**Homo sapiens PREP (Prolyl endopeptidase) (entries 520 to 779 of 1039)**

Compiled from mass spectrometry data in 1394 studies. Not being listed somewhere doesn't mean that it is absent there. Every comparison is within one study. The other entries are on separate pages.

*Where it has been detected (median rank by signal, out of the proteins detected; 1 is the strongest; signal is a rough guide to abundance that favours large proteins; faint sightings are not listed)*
  lung	rank 1200 of 4700 (7 studies, 620 to 2000)
  kidney cortex	rank 1200 of 4600 (2 studies)
  BLM cells	rank 1600 of 7700 (1 study)
  breast tumor	rank 1200 of 4100 (7 studies, 580 to 2700)
  exocrine pancreas	rank 1400 of 5800 (2 studies, 1300 to 1500)
  NBL-S cells	rank 1100 of 3900 (1 study)
  interventricular septum	rank 1300 of 5400 (1 study)
  SEM cells	rank 1600 of 8100 (1 study)
  bone marrow mesenchymal progenitor cells	rank 1100 of 3500 (1 study)
  MO3.13 cells	rank 920 of 2600 (2 studies, 500 to 1300)
  SW480 cells	rank 1500 of 6500 (9 studies, middle half 1000 to 1900)
  internal thoracic artery endothelial cells	rank 1000 of 3000 (1 study)
  cardiac fibroblasts	rank 1000 of 3200 (2 studies, 780 to 1300)
  A549-ACE2 cells	rank 1400 of 5700 (3 studies, 1200 to 1800)
  vertebra	rank 1400 of 5700 (1 study)
  HT-1080 cells	rank 1300 of 5000 (5 studies, 1100 to 1700)
  pancreatic cancer cell lines	rank 1100 of 3500 (1 study)
  adrenal gland	rank 1400 of 6300 (3 studies, 860 to 1600)
  OMM2.5 cells	rank 1100 of 3400 (1 study)
  SW480 and SW620 cells	rank 1100 of 3700 (1 study)
  A431 cells	rank 1400 of 6200 (4 studies, 900 to 2300)
  honeycomb cyst airway	rank 1100 of 3500 (1 study)
  Huh7 cells (Homo sapiens with Severe acute respiratory syndrome coronavirus 2)	rank 1600 of 7600 (1 study)
  trophectoderm stem cells	rank 1000 of 3000 (1 study)
  SK-N-SH cells (Homo sapiens with West Nile virus)	rank 1000 of 3200 (1 study)
  brain organoids (Homo sapiens with Oropouche virus)	rank 1300 of 5200 (1 study)
  SK-N-SH cells (Homo sapiens with Japanese encephalitis virus)	rank 1000 of 3200 (1 study)
  UPMM3 cells	rank 1000 of 3200 (1 study)
  DKFZ-BT40 cells	rank 1400 of 5600 (1 study)
  temporal cortex	rank 1300 of 4800 (2 studies, 1200 to 1400)
  astrocytes (Homo sapiens with Severe acute respiratory syndrome coronavirus 2)	rank 1400 of 5600 (1 study)
  blood platelets	rank 820 of 1900 (3 studies, 810 to 1300)
  mural thrombus	rank 780 of 1700 (1 study)
  HGEK-16 gingival keratinocytes (Homo sapiens with Aggregatibacter aphrophilus with Aggregatibacter actinomycetemcomitans)	rank 1100 of 3300 (1 study)
  SU-DIPGXIII cells	rank 950 of 2600 (1 study)
  neural stem cells	rank 1700 of 8400 (2 studies, 1600 to 1800)
  Tig120 fibroblasts	rank 1100 of 3500 (1 study)
  MFM223 and MDA-MB-231 cells	rank 1600 of 6900 (1 study)
  epidermal keratinocytes	rank 950 of 2600 (2 studies, 850 to 1000)
  MOLT-16 cells	rank 1100 of 3400 (1 study)
  fibroblasts	rank 1400 of 5700 (6 studies, 690 to 3400)
  A-498 cells	rank 1400 of 5300 (2 studies, 830 to 1900)
  MEL202 R625G-DEG cells	rank 1700 of 7900 (1 study)
  HFF-1 cells (Homo sapiens with Human betaherpesvirus 5)	rank 1300 of 5100 (1 study)
  B cells	rank 1000 of 2900 (3 studies, 780 to 1000)
  KMS-34 cells	rank 1300 of 4700 (1 study)
  LNCaP-abl cells	rank 830 of 1900 (1 study)
  air-liquid interface bronchial epithelial cultures (Homo sapiens with Rhinovirus C)	rank 840 of 1900 (1 study)
  macrophages	rank 1200 of 3600 (2 studies, 1100 to 1200)
  cardiac microtissue	rank 1100 of 3300 (1 study)
  PNT1A cells	rank 1400 of 5300 (1 study)
  DLD-1 cells	rank 1300 of 4200 (8 studies, middle half 1100 to 1400)
  SK-MEL-147 cells	rank 1700 of 8000 (1 study)
  thrombus	rank 820 of 1800 (2 studies, 560 to 1100)
  left ventricle myocardium	rank 1000 of 2700 (2 studies, 640 to 1400)
  MM.1S cells	rank 1500 of 5600 (8 studies, middle half 1200 to 1500)
  triple-negative breast cancer cells	rank 930 of 2300 (1 study)
  IGROV1 cells	rank 1400 of 5200 (1 study)
  BeWo b30 cells	rank 1200 of 4000 (1 study)
  umbilical vein endothelial cells	rank 1300 of 4100 (6 studies, 22 to 2000)
  Hs 578T cells	rank 1500 of 5600 (2 studies, 840 to 2100)
  liver	rank 1300 of 4700 (20 studies, middle half 1000 to 1800)
  motor cortex	rank 1100 of 3000 (1 study)
  olfactory bulb	rank 1100 of 3000 (2 studies, 740 to 1400)
  SK-N-SH cells	rank 1100 of 3300 (1 study)
  WM-266-4 cells	rank 980 of 2500 (1 study)
  visceral adipose tissue	rank 940 of 2300 (3 studies, 750 to 1500)
  aortic valve	rank 1200 of 3800 (1 study)
  RERF-LC-KJ cells	rank 1100 of 3300 (1 study)
  esophagus	rank 1300 of 4600 (4 studies, 810 to 2000)
  OVSAHO cells	rank 1400 of 5000 (1 study)
  myoblasts (Homo sapiens with Zika virus)	rank 1100 of 3300 (1 study)
  iPSC-derived cardioids	rank 1300 of 4600 (1 study)
  intermediate monocytes	rank 1300 of 4100 (1 study)
  anus	rank 1000 of 2600 (1 study)
  HGEK-16 gingival keratinocytes (Homo sapiens with Aggregatibacter actinomycetemcomitans)	rank 1200 of 3300 (1 study)
  HEL cells	rank 1500 of 5500 (1 study)
  glioblastoma stem cells	rank 1200 of 3400 (1 study)
  pancreatic ductal adenocarcinoma xenograft (Homo sapiens with Mus musculus)	rank 1100 of 2800 (1 study)
  cerebellum	rank 1200 of 3700 (4 studies, 1100 to 1500)
  naive B cells	rank 1200 of 3300 (2 studies, 890 to 1400)
  imBMEP-A cells	rank 1200 of 3500 (1 study)
  blood	rank 1200 of 3400 (1 study)
  astrocytes (Homo sapiens with Human immunodeficiency virus 1 with Severe acute respiratory syndrome coronavirus 2)	rank 1500 of 5600 (1 study)
  HepG2 cells	rank 1600 of 5800 (21 studies, middle half 910 to 2100)
  HGEK-16 gingival keratinocytes (Homo sapiens with Aggregatibacter aphrophilus)	rank 1200 of 3300 (1 study)
  myotubes	rank 1200 of 3500 (2 studies, 280 to 2100)
  brainstem	rank 1300 of 4000 (1 study)
  A1847 cells	rank 1400 of 4400 (1 study)
  tonsil	rank 1200 of 3600 (2 studies, 870 to 1600)
  HGEK-16 gingival keratinocytes	rank 1100 of 3100 (1 study)
  22Rv1 cells	rank 1500 of 5100 (8 studies, middle half 1200 to 1900)
  A549 cells (Homo sapiens with Influenza A virus)	rank 1900 of 8600 (3 studies, 1500 to 3000)
  JSQ-3 cells	rank 1200 of 3300 (1 study)
  A549 cells (Homo sapiens with Influenza B virus)	rank 1500 of 5300 (1 study)
  LX-2 cells	rank 1800 of 7300 (2 studies, 1500 to 2000)
  Ramos cells	rank 1400 of 4500 (5 studies, 950 to 2300)
  umbilical cord blood	rank 970 of 2200 (1 study)
  frontal lobe	rank 1100 of 3000 (1 study)
  primary hepatocytes	rank 1500 of 4900 (3 studies, 660 to 1600)
  TIG-3 cells	rank 1700 of 6700 (1 study)
  2102Ep cells	rank 1200 of 3200 (1 study)
  NIH:OVCAR-3 cells	rank 1500 of 4900 (1 study)
  epidermis	rank 1000 of 2300 (3 studies, 830 to 1400)
  astrocytes	rank 1300 of 4000 (3 studies, 1200 to 1600)
  foreskin fibroblasts	rank 1200 of 3000 (3 studies, 1000 to 1300)
  PEER cells	rank 1200 of 3400 (1 study)
  dermis	rank 1100 of 2500 (2 studies, 760 to 1400)
  MNT-1 cells	rank 1600 of 5800 (2 studies, 1400 to 1900)
  NLF cells	rank 1300 of 3600 (1 study)
  CHLA-266 cells	rank 1100 of 2700 (1 study)
  SK-OV-3 cells	rank 1400 of 4400 (4 studies, 990 to 2600)
  adipocytes	rank 1300 of 3700 (2 studies, 470 to 2100)
  bone marrow reticulocytes	rank 900 of 1700 (1 study)
  VM-Cub-1 cells	rank 1100 of 2400 (1 study)
  circulating osteoprogenitor cells	rank 1200 of 2900 (1 study)
  skin fibroblasts	rank 1400 of 4100 (9 studies, middle half 1100 to 1600)
  monocyte-derived dendritic cells	rank 1000 of 2100 (1 study)
  prostate	rank 1100 of 2500 (3 studies, 610 to 2200)
  bone marrow plasma cells	rank 1500 of 4900 (2 studies, 1500 to 1600)
  coronary artery endothelial cells	rank 1400 of 3900 (4 studies, 710 to 1800)
  placenta	rank 870 of 1600 (3 studies, 800 to 940)
  gingival fibroblasts (Homo sapiens with Human alphaherpesvirus 1)	rank 1600 of 5200 (1 study)
  epithelial cells	rank 1200 of 2900 (1 study)
  HD-MB03 cells	rank 1400 of 4300 (2 studies, 1300 to 1600)
  ChiPS4 cells	rank 1400 of 3900 (1 study)
  valve interstitial cells	rank 1900 of 7600 (1 study)
  ES-2 cells	rank 1500 of 4800 (1 study)
  sperm	rank 1500 of 4500 (6 studies, 500 to 2700)
  femoral artery	rank 1300 of 3600 (1 study)
  cerebellar cortex	rank 860 of 1500 (1 study)
  T-ALL cells	rank 1500 of 4800 (2 studies, 1100 to 2000)
  OV81.2 cells	rank 1900 of 7200 (1 study)
  olfactory mucosa	rank 1300 of 3300 (1 study)
  myospheres	rank 1100 of 2500 (1 study)
  H460 cells	rank 1800 of 6500 (1 study)
  sputum	rank 1100 of 2200 (2 studies, 900 to 1200)
  fibroblasts (Homo sapiens with Human betaherpesvirus 5)	rank 1900 of 6900 (1 study)
  pheochromocytoma cells	rank 1400 of 3600 (1 study)
  bone marrow mesenchymal stromal cells	rank 1600 of 4800 (2 studies, 1100 to 2000)
  pancreatic tumor epithelium	rank 1300 of 3200 (1 study)
  A549-ACE2 cells (Homo sapiens with Severe acute respiratory syndrome-related coronavirus)	rank 1700 of 5700 (1 study)
  A549 cells (Homo sapiens with Human adenovirus C serotype 5)	rank 1700 of 5600 (1 study)
  low-density neutrophils	rank 1300 of 3200 (1 study)
  epithelium overlying fibroblastic foci	rank 1200 of 2500 (1 study)
  duodenum	rank 840 of 1300 (2 studies, 720 to 960)
  gingival crevicular fluid (Homo sapiens with microbial community)	rank 1100 of 2500 (1 study)
  T47D cells	rank 1500 of 4300 (8 studies, middle half 1300 to 1600)
  dentate gyrus	rank 1600 of 4900 (1 study)
  skull bone marrow	rank 1500 of 4300 (1 study)
  HCT-15 cells	rank 1800 of 5900 (2 studies, 850 to 2700)
  oral squamous cell carcinoma	rank 1600 of 4600 (1 study)
  HepaRG cells	rank 1100 of 2200 (3 studies, 1100 to 1300)
  H4 cells	rank 1700 of 5100 (1 study)
  colon submucosa/wall	rank 1300 of 3000 (1 study)
  92-1 cells	rank 1300 of 2900 (1 study)
  T24 cells	rank 1600 of 4400 (4 studies, 450 to 2300)
  BPH1 cells	rank 950 of 1600 (1 study)
  HFF-1 cells	rank 1600 of 4700 (4 studies, 1600 to 2200)
  kidney	rank 1500 of 3900 (5 studies, 880 to 1900)
  infrarenal aorta	rank 1200 of 2300 (1 study)
  small airway	rank 1200 of 2600 (1 study)
  gingiva	rank 920 of 1400 (1 study)
  stem cell-derived islets	rank 1700 of 4700 (1 study)
  HMC3 cells	rank 2200 of 8200 (1 study)
  C1R cells	rank 1200 of 2200 (1 study)
  HPDE cells	rank 1200 of 2500 (1 study)
  AMO-1 cells	rank 1800 of 5300 (1 study)
  DU145 cells	rank 1900 of 6200 (2 studies, 1400 to 2400)
  LPS141 cells	rank 2000 of 6600 (1 study)
  paraganglioma	rank 1400 of 3500 (1 study)
  carotid artery	rank 1100 of 2200 (1 study)
  ovary	rank 1500 of 3600 (2 studies, 1300 to 1700)
  IMR-90 cells	rank 2100 of 7500 (1 study)
  Caki-1 cells	rank 1400 of 3400 (1 study)
  DKFZ-BT66 cells	rank 1900 of 5700 (1 study)
  tumor-associated macrophages	rank 1700 of 4700 (2 studies, 890 to 2500)
  cortical plate	rank 1300 of 2600 (1 study)
  HK-2 cells (Homo sapiens with Severe acute respiratory syndrome coronavirus 2)	rank 1600 of 4300 (1 study)
  seminal vesicle	rank 1100 of 1800 (1 study)
  proximal colon	rank 990 of 1600 (1 study)
  trigeminal ganglion	rank 1200 of 2300 (1 study)
  myocardium	rank 1300 of 2800 (1 study)
  induced regulatory T cells	rank 1500 of 3500 (1 study)
  C-33 A cells	rank 940 of 1400 (1 study)
  Purkinje cells	rank 1500 of 3400 (1 study)
  anterior lens capsule	rank 1900 of 5500 (1 study)
  amygdala	rank 1100 of 1700 (1 study)
  activated CD4+ T cells	rank 1500 of 3400 (1 study)
  SQ20B cells	rank 1500 of 3200 (1 study)
  subcutaneous adipose tissue	rank 1400 of 3100 (4 studies, 740 to 3300)
  iPSC-derived cardiomyocyte differentiation culture	rank 1700 of 4400 (1 study)
  right atrial appendage	rank 1600 of 3900 (1 study)
  tumor pericytes	rank 1900 of 5600 (1 study)
  appendix	rank 1200 of 2000 (1 study)
  Caki-2 cells	rank 1500 of 3300 (1 study)
  distal colon	rank 1000 of 1600 (1 study)
  bone marrow	rank 1600 of 3800 (2 studies, 900 to 2300)
  meninges	rank 1400 of 2800 (2 studies, 1300 to 1500)
  differentiated neurons	rank 1500 of 3200 (1 study)
  A549 cells (Homo sapiens with Severe acute respiratory syndrome coronavirus 2)	rank 1700 of 4100 (4 studies, 1200 to 1900)
  hepatocytes	rank 1600 of 3500 (7 studies, 960 to 2900)
  H4 neuroglioma cells	rank 1600 of 3500 (1 study)
  CHME3 cells	rank 1600 of 3800 (1 study)
  prostate cancer organoids	rank 2200 of 7100 (1 study)
  thoracic aorta	rank 2200 of 6800 (1 study)
  RPMI-8226 cells	rank 2100 of 6200 (2 studies, 2000 to 2200)
  MAST109 cells	rank 2500 of 8700 (1 study)
  2-cell embryo	rank 2100 of 6100 (1 study)
  HPAF-II cells	rank 1400 of 2700 (3 studies, 870 to 1600)
  glioblastoma tumor	rank 1500 of 3100 (1 study)
  urine	rank 1300 of 2300 (1 study)
  pancreatic tumor stroma	rank 1200 of 1900 (1 study)
  skull	rank 1800 of 4200 (2 studies, 1600 to 1900)
  RH36 cells	rank 1800 of 4300 (1 study)
  adipose-derived stem cells	rank 1500 of 3100 (1 study)
  terminal ileum	rank 1100 of 1500 (1 study)
  KGN cells	rank 1700 of 4100 (3 studies, 630 to 2100)
  skin mast cells	rank 1500 of 2900 (1 study)
  NCI-H23 cells	rank 2000 of 5400 (2 studies, 940 to 3100)
  bone marrow leukemic blasts	rank 1300 of 2200 (1 study)
  oral squamous cell carcinoma tissue	rank 1100 of 1700 (1 study)
  ERα-CALUX cells	rank 1900 of 4700 (1 study)
  neural stem cell spheroids	rank 1400 of 2600 (1 study)
  CD4+ CAR-T cells	rank 2000 of 5100 (1 study)
  HFF-1 cells (Homo sapiens with Monkeypox virus)	rank 1600 of 3000 (1 study)
  high-grade glioma	rank 1700 of 3500 (2 studies, 1400 to 2000)
  JHOC-5 cells	rank 2300 of 6900 (2 studies, 1900 to 2800)
  exocrine pancreas parenchyma	rank 1400 of 2500 (1 study)
  sonicate fluid	rank 1500 of 2700 (1 study)
  cytotrophoblast progenitor cells	rank 1500 of 2900 (1 study)
  lung alveoli	rank 1200 of 1700 (1 study)
  H226 cells	rank 1600 of 3100 (1 study)
  BEAS-2B cells	rank 1400 of 2500 (3 studies, 220 to 2800)
  lymph node	rank 1300 of 2000 (1 study)
  WI-38 cells	rank 1500 of 2500 (1 study)
  hematopoietic stem cells	rank 1700 of 3500 (1 study)
  adipose tissue mast cells	rank 1600 of 3000 (1 study)
  hepatocyte spheroids	rank 1700 of 3200 (3 studies, 1100 to 1800)
  WPMY-1 cells	rank 1600 of 3100 (1 study)
  Huh7 xenograft tumor (Homo sapiens with Mus musculus)	rank 2000 of 4400 (1 study)
  skin tumor	rank 2400 of 6500 (1 study)
  liver sinusoidal endothelial cells	rank 2500 of 6800 (1 study)
  AC16 cells	rank 2400 of 6500 (2 studies, 2300 to 2600)
  451Lu cells	rank 1900 of 4000 (1 study)
  BT12 cells	rank 1500 of 2400 (1 study)
  MD55A3 cells	rank 2600 of 7700 (1 study)
  MUTZ-3 cells	rank 2000 of 4200 (1 study)
  skin-derived mast cells	rank 2000 of 4100 (1 study)
  germinal vesicle oocytes	rank 2400 of 6000 (1 study)
  SK-N-BE(2)-C cells	rank 2100 of 4700 (1 study)
  LN-18 cells	rank 1500 of 2300 (1 study)
  alveolar type 2 epithelial cells	rank 1600 of 2600 (1 study)
  thyroid	rank 1400 of 2000 (2 studies, 1300 to 1500)
  mitral valve	rank 1700 of 3000 (1 study)
  Mast97 cells	rank 2900 of 8700 (1 study)
  OVCAR-3 cells	rank 2900 of 8700 (2 studies, 1700 to 4100)
  LGG275 astrocytoma cells	rank 2300 of 5300 (1 study)
  KCNR cells	rank 3000 of 8700 (1 study)
  brainstem organoids	rank 1700 of 3000 (1 study)